## Rars2 – Probable arginine--tRNA ligase, mitochondrial in Rattus norvegicus [F7FFR1]

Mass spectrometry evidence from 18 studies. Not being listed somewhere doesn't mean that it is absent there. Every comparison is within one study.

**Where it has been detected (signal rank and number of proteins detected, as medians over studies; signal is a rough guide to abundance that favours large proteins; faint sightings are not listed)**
  INS-1E cells | rank 1700 of 10000 (1 study)
  spermatocytes | rank 1700 of 4300 (1 study)
  frontal cortex | rank 2500 of 6700 (1 study)
  kidney tubules | rank 2500 of 5900 (1 study)
  spermatids | rank 2100 of 4200 (1 study)
  kidney | rank 3000 of 7300 (3 studies, 2700 to 4300)
  R28 cells | rank 2400 of 4200 (1 study)
  neurointermediate lobe of pituitary | rank 3300 of 7400 (2 studies, 3000 to 3600)
  heart | rank 3100 of 6400 (3 studies, 2600 to 3600)
  glomerulus | rank 3100 of 6200 (1 study)
  Sertoli cells | rank 2800 of 4400 (1 study)
  heart primordium | rank 3600 of 7200 (1 study)
  testis | rank 3200 of 5600 (1 study)
  primitive heart tube | rank 3700 of 7100 (1 study)
  liver | rank 3400 of 5300 (2 studies, 2500 to 4400)
  right ventricle | rank 3500 of 5300 (1 study)
  left ventricle | rank 3600 of 5400 (1 study)
  NR8383 cells | rank 3800 of 6000 (1 study)
  spinal cord | rank 4300 of 7100 (1 study)
  cultured neuronal cells | rank 4200 of 6300 (1 study)

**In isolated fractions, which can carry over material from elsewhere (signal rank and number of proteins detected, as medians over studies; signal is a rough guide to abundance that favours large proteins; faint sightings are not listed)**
  INS-1E cells, membranes | rank 650 of 9300 (1 study)

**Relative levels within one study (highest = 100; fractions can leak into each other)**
  fractions of INS-1E cells: membranes 100, whole 34, nucleus 14

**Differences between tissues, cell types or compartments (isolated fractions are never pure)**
  membrane fraction vs total lysate, in Rattus norvegicus INS-1E cells: 2.3× higher (n=3)
  nucleus vs total lysate, in Rattus norvegicus INS-1E cells: 2.6× lower (n=3)